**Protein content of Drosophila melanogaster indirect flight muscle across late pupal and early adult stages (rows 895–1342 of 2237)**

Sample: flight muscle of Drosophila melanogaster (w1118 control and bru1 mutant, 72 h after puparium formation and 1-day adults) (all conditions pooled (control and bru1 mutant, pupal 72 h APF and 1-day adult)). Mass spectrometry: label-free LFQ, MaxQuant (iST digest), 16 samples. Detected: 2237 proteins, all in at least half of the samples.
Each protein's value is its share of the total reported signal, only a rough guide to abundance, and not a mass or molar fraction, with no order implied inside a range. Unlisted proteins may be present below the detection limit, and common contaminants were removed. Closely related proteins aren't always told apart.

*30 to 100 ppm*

| symbol | name |
| --- | --- |
| 38C.55 | Lysosomal Pro-X carboxypeptidase |
| ABCB7 | ATP binding cassette subfamily B member 7, isoform B |
| Acox57D-p | Acyl-coenzyme A oxidase |
| Act42A | Actin-42A |
| Adgf-A | Adenosine deaminase |
| Adk2 | Adenosine kinase |
| AIMP2 | Probable aminoacyl tRNA synthase complex-interacting multifunctional protein 2 |
| Alas | 5-aminolevulinate synthase |
| alpha-PheRS | Phenylalanine--tRNA ligase alpha subunit |
| alphaTub85E | Tubulin alpha-2 chain |
| Ank | Ankyrin, isoform B |
| anon-WO0118547.139 | ATP synthase F1 subunit epsilon |
| anon-WO0140519.48 | 10 kDa heat shock protein, mitochondrial |
| anon-WO0172774.89 | Uncharacterized protein, isoform A |
| AnxB11 | Annexin B11 |
| AOX3 | Aldehyde oxidase 3, isoform A |
| ApepP | Xaa-Pro aminopeptidase ApepP |
| Apt1 | palmitoyl-protein hydrolase |
| ArgRS | Probable arginine--tRNA ligase, cytoplasmic |
| Arlr | Endoribonuclease Arlr |
| Arp1 | Actin-related protein 1 |
| AsnRS | Asparagine--tRNA ligase |
| AspRS-m | Aspartyl-tRNA synthetase, mitochondrial, isoform A |
| B52 | Serine-arginine protein 55 |
| babos | Babos, isoform A |
| BcDNA.GH02384 | BcDNA.GH02384 |
| BcDNA:RE30174 | CG16985 protein |
| bcn92 | LYR motif-containing protein 4 homolog |
| beg | Probable malonyl-CoA-acyl carrier protein transacylase, mitochondrial |
| ben | Ubiquitin-conjugating enzyme E2 N |
| bero | UPAR/Ly6 domain-containing protein bero |
| BEST:GH12586 | IP01061p |
| beta'COP | Coatomer subunit beta' |
| beta-PheRS | Phenylalanine--tRNA ligase beta subunit |
| betaTub60D | Tubulin beta chain |
| betaTub85D | Tubulin beta-2 chain |
| BG:DS00941.11 | GH07914p |
| blp | Mitochondrial import inner membrane translocase subunit Tim16 |
| bol | Protein boule |
| btv | Cytoplasmic dynein 2 heavy chain 1 |
| Caf1-55 | Chromatin assembly factor 1 p55 subunit |
| CAH7 | Carbonic anhydrase |
| CanB2/CanB | Calcineurin subunit B type 2 |
| Cand1 | Cullin-associated NEDD8-dissociated protein 1 |
| CAP | CAP, isoform X |
| Capr | Caprin homolog |
| Ccdc58 | Coiled-coil domain-containing protein 58 |
| CCG31673 | Glyoxylate reductase/hydroxypyruvate reductase |
| Cdc42 | Cdc42 homolog |
| cer | Crammer |
| CG10220 | RH47216p |
| CG12375 | Beta-lactamase-like protein 2 homolog |
| CG15055 | Uncharacterized protein, isoform E |
| CG17041 | Uncharacterized protein, isoform E |
| CG30291 | CDK5RAP3 protein homolog |
| CG30491;CG30495 | NADP-retinol dehydrogenase |
| CG32500 | NFU1 iron-sulfur cluster scaffold homolog, mitochondrial |
| CG3950 | Uncharacterized protein, isoform T |
| CG6448 | Uncharacterized protein, isoform G |
| CG7766 | Probable phosphorylase b kinase regulatory subunit alpha |
| CG8306 | Putative fatty acyl-CoA reductase CG8306 |
| CG9112 | Reticulocalbin-3 |
| CG9416-PA | FXNA-like protease |
| Chro | Chromator, isoform A |
| Ciz1 | Ciz1 zinc finger protein, isoform A |
| Cka | Connector of kinase to AP-1, isoform G |
| cl | Thioredoxin domain-containing protein 17 |
| Clc | Clathrin light chain |
| cmb | Combover, isoform A |
| Cmpk | UMP-CMP kinase |
| CNBP | CCHC-type zinc finger nucleic acid binding protein |
| Coa7 | Cytochrome c oxidase assembly factor 7 homolog |
| Col4a1 | Collagen alpha-1(IV) chain |
| comt | Vesicle-fusing ATPase 1 |
| Coq3 | Ubiquinone biosynthesis O-methyltransferase, mitochondrial |
| Coq5 | 2-methoxy-6-polyprenyl-1,4-benzoquinol methylase, mitochondrial |
| Coq7 | 5-demethoxyubiquinone hydroxylase, mitochondrial |
| Coq8 | Coenzyme Q8 |
| cpa | F-actin-capping protein subunit alpha |
| Cpr64Ad | Cuticular protein 64Ad |
| Cpr66Cb | Cuticular protein 66Cb |
| CT16187 | 3-hydroxyisobutyryl-CoA hydrolase, mitochondrial |
| CT35755 | FI06453p |
| ctp | Dynein light chain 1, cytoplasmic |
| Cyp28d1 | Probable cytochrome P450 28d1 |
| Cyp4e2 | Cytochrome P450 4e2 |
| Cyp4g1 | Cytochrome P450 4g1 |
| Cyp6g1 | Cytochrome P450 6g1 |
| Cyp9b2 | Cytochrome P450 9b2 |
| deltaCOP | Coatomer subunit delta |
| Df31 | Anon1A4 |
| Dhod | Dihydroorotate dehydrogenase (quinone), mitochondrial |
| dj-1beta | Protein dj-1beta |
| dl | Embryonic polarity protein dorsal |
| Dmac2 | Distal membrane arm assembly component 2 |
| Dmel\CG1105 | LD44267p |
| Dmel\CG11811 | Guanylate kinase |
| Dmel\CG11980 | RE51612p |
| Dmel\CG12009 | Uncharacterized protein, isoform B |
| Dmel\CG12935 | LD08826p |
| Dmel\CG13144 | IP09348p |
| Dmel\CG13321 | RE03883p |
| Dmel\CG14688 | Phytanoyl-CoA dioxygenase domain containing 1 |
| Dmel\CG14715 | Peptidylprolyl isomerase |
| Dmel\CG14787 | EG:BACN32G11.4 protein |
| Dmel\CG15701 | RE36115p |
| Dmel\CG1635 | LD44914p |
| Dmel\CG16986 | GEO12033p1 |
| Dmel\CG17597 | propanoyl-CoA C-acyltransferase |
| Dmel\CG1824 | Mitochondrial potassium channel ATP-binding subunit |
| Dmel\CG1850 | LP06106p |
| Dmel\CG18547 | IP11040p |
| Dmel\CG31548 | Ketoreductase domain-containing protein |
| Dmel\CG33170 | IP15859p |
| Dmel\CG34132 | Mitochondrial import inner membrane translocase subunit |
| Dmel\CG34150 | Complex III assembly factor LYRM7 |
| Dmel\CG3662 | Integral membrane protein 2 |
| Dmel\CG42371 | GH19557p |
| Dmel\CG43346 | LD39232p2 |
| Dmel\CG46459 | Mitochondrial nucleoid factor 1 |
| Dmel\CG4984 | FI05907p1 |
| Dmel\CG5254 | EG:BACR19J1.2 protein |
| Dmel\CG5377 | FI07666p |
| Dmel\CG6891 | Coactosin-like protein |
| Dmel\CG7322 | RH57257p |
| Dmel\CG7382 | TIM21-like protein, mitochondrial |
| Dmel\CG7675 | GH26851p |
| Dmel\CG7791 | Peptidase_M3 domain-containing protein |
| Dmel\CG7997 | Alpha-galactosidase |
| Dmel\CG8043 | GH14121p |
| Dmel\CG8187 | LD35843p |
| Dmel\CG8531 | LD27406p |
| Dmel\CG8613 | RE10908p |
| Dmel\CG8839 | LD05247p |
| Dmel\CG9281 | ATP-binding cassette sub-family F member 2 |
| Dmel\CG9512 | GH11762p |
| Dmel\CG9581 | GH19483p |
| Dmel\CG9911 | Endoplasmic reticulum protein 44, isoform C |
| Dmel\CG9921 | RE16337p |
| Dme_CG7627 | FI20146p1 |
| dmGlut | Dietary and metabolic glutamate transporter |
| DNaseII | Deoxyribonuclease II |
| Doa | Darkener of apricot, isoform Z |
| dokb | RH45712p |
| Eaat1 | Amino acid transporter |
| ECSIT | Evolutionarily conserved signaling intermediate in Toll pathway, mitochondrial |
| EG:63B12.11 | GEO02601p1 |
| eIF1 | Eukaryotic translation initiation factor eIF1 |
| eIF2beta | Eukaryotic translation initiation factor 2 subunit 2 |
| eIF3g1 | Eukaryotic translation initiation factor 3 subunit G-1 |
| eIF3j | Eukaryotic translation initiation factor 3 subunit J |
| eIF4B | Eukaryotic initiation factor 4B |
| eIF4E1 | Eukaryotic translation initiation factor 4E1 |
| eIF4H1 | Eukaryotic translation initiation factor 4H1, isoform C |
| eIF5B | Eukaryotic translation initiation factor 5B |
| EloC | Elongin-C |
| emb | Exportin-1 |
| EMC1 | ER membrane protein complex subunit 1 |
| EMC2B | ER membrane protein complex subunit 2 |
| EndoGI | Endonuclease G inhibitor, isoform A |
| eRF3 | Eukaryotic translation release factor 3, isoform C |
| Esyt2 | Extended synaptotagmin-like protein 2, isoform A |
| Fas2 | Fasciclin-2 |
| fau | Protein anoxia up-regulated |
| FBgn | CG6094 protein |
| fbp | Fructose-bisphosphatase |
| Fib | rRNA 2'-O-methyltransferase fibrillarin |
| Fkbp39 | 39 kDa FK506-binding nuclear protein |
| Fkbp59 | FK506-binding protein 59 |
| Flo1 | Flotillin-1 |
| Flo2 | Flotillin-2 |
| Fpps | Farnesyl pyrophosphate synthase |
| Fs(2)Ket | Importin subunit beta |
| Gad1 | Glutamate decarboxylase |
| Gale | UDP-glucose 4-epimerase |
| gammaCOP | Coatomer subunit gamma |
| Gat | Transporter |
| GatB | Glutamyl-tRNA(Gln) amidotransferase subunit B, mitochondrial |
| GC1 | Glutamate carrier 1, isoform A |
| GCS2beta | Glucosidase 2 subunit beta |
| Ggamma1 | Guanine nucleotide-binding protein subunit gamma-1 |
| Gip | Putative hydroxypyruvate isomerase |
| GlnRS | Probable glutamine--tRNA ligase |
| Grasp65 | Grasp65 |
| Grx3 | LD40224p |
| GS |  |
| Gss2 | Glutathione synthetase |
| GstO2 | Glutathione S transferase O2, isoform B |
| Gyf | GIGYF family protein Gyf |
| HisRS | Histidine--tRNA ligase |
| hll | Long-chain-fatty-acid--CoA ligase heimdall |
| Hn | Protein henna |
| hnRNP | Uncharacterized protein, isoform B |
| hoip | NHP2-like protein 1 homolog |
| Hrb87F | Heterogeneous nuclear ribonucleoprotein 87F |
| Hsp67Bc | Heat shock protein 67B3 |
| Ide | Insulin-degrading enzyme |
| Idgf3 | Chitinase-like protein Idgf3 |
| if | Integrin alpha-PS2 |
| Indy | Protein I'm not dead yet |
| Inx2 | Innexin inx2 |
| Jheh2 | Epoxide hydrolase |
| Jwa | PRA1 family protein |
| kcc | Kazachoc, isoform G |
| koi | Klaroid protein |
| Kr-h2 | Krueppel homolog 2 |
| Kyat | Cysteine-S-conjugate beta-lyase 2 |
| l(2)37Bb | FAD-dependent oxidoreductase domain-containing protein 1 homolog |
| l(2)k14505 | Lethal (2) k14505, isoform A |
| l(3)80Fj | Lethal (3) 80Fj, isoform A |
| Lamp1 | Lysosome-associated membrane glycoprotein 5 |
| larp | La-related protein 1 |
| Ldsdh1 | Short-chain dehydrogenase/reductase 3 |
| LeuRS-m | Leucyl-tRNA synthetase |
| lig | Protein lingerer |
| lincRNA.S5087 | Uncharacterized protein, isoform A |
| Lipt1 | LD05679p |
| LKRSDH | Lysine ketoglutarate reductase |
| MAP1A | Methionine aminopeptidase |
| Marc | FI02892p |
| Marf | Transmembrane GTPase Marf |
| mas | Protein masquerade |
| Mcr | LD23292p |
| Mct1 | EG:103B4.3 protein |
| mEFTu2 | Elongation factor Tu, mitochondrial |
| mfrn | Mitoferrin |
| Mhcl | Myosin heavy chain-like, isoform I |
| mIF2 | FI21480p1 |
| Mpi | Mannose-6-phosphate isomerase |
| mRpL10 | Large ribosomal subunit protein uL10m |
| mRpL11 | Large ribosomal subunit protein uL11m |
| mRpL13 | Large ribosomal subunit protein uL13m |
| mRpL18 | Large ribosomal subunit protein uL18m |
| mRpL2 | Mitochondrial ribosomal protein L2 |
| mRpL20 | Large ribosomal subunit protein bL20m |
| mRpL21 | Mitochondrial ribosomal protein L21, isoform A |
| mRpL23 | Large ribosomal subunit protein uL23m |
| mRpL27 | Mitochondrial ribosomal protein L27, isoform A |
| mRpL32 | Large ribosomal subunit protein bL32m |
| mRpL41 | Large ribosomal subunit protein mL41 |
| mRpL42 | Mitochondrial ribosomal protein L42, isoform A |
| mRpL49 | Large ribosomal subunit protein mL49 |
| mRpL53 | Mitochondrial ribosomal protein L53 |
| mRpL54 | Large ribosomal subunit protein mL54 |
| mRpL55 | Large ribosomal subunit protein mL55 |
| mRpS11 | Mitochondrial ribosomal protein S11 |
| mRpS16 | Small ribosomal subunit protein bS16m |
| mRpS18A | Large ribosomal subunit protein mL66 |
| mRpS18B | 28S ribosomal protein S18-2, mitochondrial |
| mRpS28 | FI07234p |
| mRpS33 | Small ribosomal subunit protein mS33 |
| mRRF1 | Ribosome-recycling factor, mitochondrial |
| Msr-110 | EN protein binding protein |
| Mtap | S-methyl-5'-thioadenosine phosphorylase |
| Mthfs | 5-formyltetrahydrofolate cyclo-ligase |
| Mtx2 | LD33138p |
| mub | Mushroom-body expressed, isoform N |
| mys | Integrin beta-PS |
| Naa15-16 | N(Alpha)-acetyltransferase 15/16, isoform A |
| Ndf | Cytokine-like nuclear factor N-PAC |
| NdufAF4 | NADH dehydrogenase [ubiquinone] 1 alpha subcomplex assembly factor 4 |
| Neb-cGP | Neb-cGP, isoform A |
| nebu | HL01062p |
| neo | GH22837p |
| Nepl21 | Neprilysin-like 21 |
| nonA | Protein no-on-transient A |
| Nph | GEO09167p1 |
| nrm | Neuromusculin, isoform A |
| Nt5b | 5' nucleotidase B, isoform B |
| Nt5c | FI20020p1 |
| Nuak | Nuak1 ortholog, isoform M |
| NUCB1 | Nucleobindin 1 |
| nudC | Nuclear migration protein nudC |
| nw | Narrow, isoform E |
| Orct | Organic cation transporter protein |
| Osi15 | Osiris 15 |
| Ostgamma | GH11935p |
| OtopLa | Otopetrin-like a, isoform A |
| OXA1L | BcDNA.GH02220 |
| p24-1 | P24-related-1, isoform A |
| P58IPK | LD25575p |
| P5cr-2 | Pyrroline-5-carboxylate reductase |
| Pal1 | Peptidyl-alpha-hydroxyglycine alpha-amidating lyase 1 |
| path | Proton-coupled amino acid transporter-like protein pathetic |
| Pdpr | FI22513p1 |
| Pex14 | Peroxin-14 |
| Pfdn2 | Probable prefoldin subunit 2 |
| pix | Protein Pixie |
| Pka-C1 | cAMP-dependent protein kinase catalytic subunit 1 |
| Pka-R1 | Protein kinase, cAMP-dependent, regulatory subunit type 1, isoform X |
| Plap | Phospholipase A2 activator protein, isoform A |
| Pld3 | GM01519p |
| Plod | Procollagen-lysine,2-oxoglutarate 5-dioxygenase |
| Pmi | Transmembrane protein 11 homolog, mitochondrial |
| PNPase | Polyribonucleotide nucleotidyltransferase |
| pnut | Protein peanut |
| pont | RuvB-like helicase 1 |
| Pp1-87B/Pp1-13C | Serine/threonine-protein phosphatase alpha-2 isoform |
| Ppn | Papilin |
| PPO1 | tyrosinase |
| PPO2 | Phenoloxidase 2 |
| Ppox | Protoporphyrinogen oxidase |
| Prip | AQP7777 transcript variant D |
| Prosalpha7 | Proteasome subunit alpha type-3 |
| Prosbeta2 | Proteasome subunit beta |
| Prosbeta3 | Proteasome subunit beta type-3 |
| Prosbeta7 | Proteasome subunit beta type-4 |
| Prps | Ribose-phosphate diphosphokinase |
| Psat | Phosphoserine aminotransferase |
| pst | Pastrel, isoform E |
| Pu | GTP cyclohydrolase 1 |
| Pxn | Peroxidasin |
| Q9VKZ7_DROME | Nicalin |
| Rab10 | LD39986p |
| Rab39 | FI07418p |
| Rab5 | Ras-related protein Rab5 |
| Rac1 | Ras-related protein Rac1 |
| Ran | GTP-binding nuclear protein Ran |
| Rap1 | Ras-related protein Rap1 |
| Ras85D | Ras-like protein 1 |
| Ref1 | LD24793p |
| Rop | Protein ROP |
| RpL29 | Large ribosomal subunit protein eL29 |
| RpL36A | IP17351p |
| RpL37A | Large ribosomal subunit protein eL43 |
| Rpn12 | 26S proteasome non-ATPase regulatory subunit 8 |
| Rpn13 | Proteasomal ubiquitin receptor ADRM1 homolog |
| Rtn4ip1 | NAD(P)H oxidoreductase RTN4IP1, mitochondrial |
| rump | FI21236p1 |
| Sams | S-adenosylmethionine synthase |
| santa-maria | Scavenger receptor acting in neural tissue and majority of rhodopsin is absent, isoform A |
| Sc2 | Very-long-chain enoyl-CoA reductase |
| Scox | AT19154p |
| Sec23 | Protein transport protein SEC23 |
| Sec24CD | LP05220p |
| Sec31 | Secretory 31, isoform B |
| Sec63 | RE14391p |
| SF2 | Splicing factor, arginine/serine-rich 1 |
| shrb | Charged multivesicular body protein 4 |
| shv | DnaJ homolog shv |
| Slmap | Sarcolemmal membrane-associated protein |
| sm | Smooth, isoform L |
| smt3 | Small ubiquitin-related modifier |
| SmydA-2 | SET and MYND domain containing, arthropod-specific, member 2 |
| SmydA-9 | SET and MYND domain containing, arthropod-specific, member 9, isoform A |
| SpdS | Spermidine synthase, isoform A |
| spidey | RH59310p |
| Spp | SD07518p |
| sqh | Myosin regulatory light chain sqh |
| Srp54k | Signal recognition particle 54 kDa protein |
| Srp72 | Signal recognition particle subunit SRP72 |
| SrpRalpha | Signal recognition particle receptor subunit alpha homolog |
| SrpRbeta | Signal recognition particle receptor subunit beta |
| Srx | Sulfiredoxin |
| sturkopf | Lipid droplet-associated hydrolase |
| svr | Carboxypeptidase D |
| Syx13 | LD27581p |
| Syx1A | Syntaxin-1A |
| T3dh | Probable hydroxyacid-oxoacid transhydrogenase, mitochondrial |
| Tango1 | Transport and Golgi organization protein 1 |
| Tango11 | Transport and Golgi organization protein 11 |
| Tim17b | Translocase of the inner mitochondrial membrane 17b, isoform A |
| Tmem70 | Transmembrane protein 70 homolog, mitochondrial |
| tnc | Tenectin isoform 1 |
| TotA | Protein Turandot A |
| Treh | Trehalase |
| TrpRS-m | Tryptophanyl-tRNA synthetase |
| Trx2 | Thioredoxin-2 |
| Tsp42Ek | IP01824p |
| Ttc19 | Tetratricopeptide repeat protein 19 homolog, mitochondrial |
| Twdlbeta | Tweedlebeta |
| Txl | AT08565p |
| tzn | Tenzing norgay, isoform B |
| Uba5 | Ubiquitin-like modifier-activating enzyme 5 |
| Ubqn | Ubiquilin-like protein |
| Uch-L5 | Ubiquitin carboxyl-terminal hydrolase |
| Uev1A | GEO06356p1 |
| uex | Unextended protein |
| Ugt37D1 | FI03416p |
| uif | Uninflatable, isoform B |
| Unc-115a | Uncoordinated 115a, isoform E |
| und | Methionine aminopeptidase 2 |
| Uqcc1 | Ubiquinol-cytochrome c reductase complex assembly factor 1 |
| Uros1 | Hydroxymethylbilane hydrolyase [cyclizing] |
| Usp14 | Ubiquitin carboxyl-terminal hydrolase |
| Usp5 | Ubiquitin carboxyl-terminal hydrolase |
| vimar | GTPase-GDP dissociation stimulator vimar |
| vir-1 | GH02216p |
| vkg | Viking, isoform A |
| zormin | Zormin, isoform I |

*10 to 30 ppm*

| gene name | description |
| --- | --- |
| AGO2 | Protein argonaute-2 |
| AIMP1 | AaRS-interacting multifunctional protein 1 |
| alpha-Est2 | Alpha-Esterase-2, isoform A |
| AQP | Aquaporin |
| BcDNA:LD22339 | 5'-deoxynucleotidase HDDC2 |
| BVR | TA01656p1 |
| cact | NF-kappa-B inhibitor cactus |
| cass | Apoptosis inhibitor 5 homolog |
| Ccp84Ag | Ccp84Ag |
| CG17726 | Protein arginine methyltransferase NDUFAF7 homolog, mitochondrial |
| CG5532 | Transmembrane protein 14 homolog |
| CG8475 | Probable phosphorylase b kinase regulatory subunit beta |
| CkIIbeta | Casein kinase II subunit beta |
| Cpr64Ab | Cuticular protein 64Ab |
| Cyp6d5 | Probable cytochrome P450 6d5 |
| Dg | Alpha-dystroglycan |
| Dmel\CG10132 | GH25853p |
| Dmel\CG15908 | Synaptic plasticity regulator PANTS |
| Dmel\CG17593 | Coiled-coil domain-containing protein 47 |
| Dmel\CG31937 | IP05441p |
| Dmel\CG7255 | RE19996p1 |
| Dmel\CG7632 | SD17025p |
| Dmel\CG8927 | Uncharacterized protein, isoform C |
| DmP29 | LD24657p |
| drk | Growth factor receptor-bound protein 2 |
| EMC8-9 | ER membrane protein complex subunit 8/9 homolog |
| epsilonCOP | Coatomer subunit epsilon |
| eRF1 | Eukaryotic peptide chain release factor subunit 1 |
| GILT1 | GILT-like protein 1 |
| GstT4 | GH16740p |
| Hexo2 | Beta-N-acetylhexosaminidase |
| Hsp60C | 60 kDa heat shock protein homolog 2, mitochondrial |
| IleRS-m | Isoleucyl-tRNA synthetase |
| Inos | Inositol-3-phosphate synthase |
| Jheh1 | Epoxide hydrolase |
| MagR | Iron-sulfur cluster assembly 1 homolog, mitochondrial |
| Manf | Mesencephalic astrocyte-derived neurotrophic factor homolog |
| mgr | Prefoldin subunit 3 |
| Mipp1 | Multiple inositol polyphosphate phosphatase 1 |
| mRpL35 | Large ribosomal subunit protein bL35m |
| mRpL48 | Mitochondrial ribosomal protein L48, isoform A |
| mRpL51 | Large ribosomal subunit protein mL51 |
| nmd | GH08677p |
| Pdp | GM14286p |
| Pmp70 | Peroxisomal membrane protein 70 kDa, isoform C |
| Prosalpha2 | Proteasome subunit alpha type-2 |
| Prx4 | thioredoxin-dependent peroxiredoxin |
| RhoGDI | Rho GDP-dissociation inhibitor 3 |
| RpL34a | 60S ribosomal protein L34 |
| SelT | Thioredoxin reductase-like selenoprotein T homolog CG3887 |
| sgg | Protein kinase shaggy |
| sni | LD36273p |
| Spase22-23 | Signal peptidase complex subunit 3 |
| spoon | GM14014p |
| Tsp96F | Tetraspanin |
| Ugt49B1 | UDP-glucuronosyltransferase |
| Vps4 | Vesicle-fusing ATPase |
| wdp | Protein windpipe |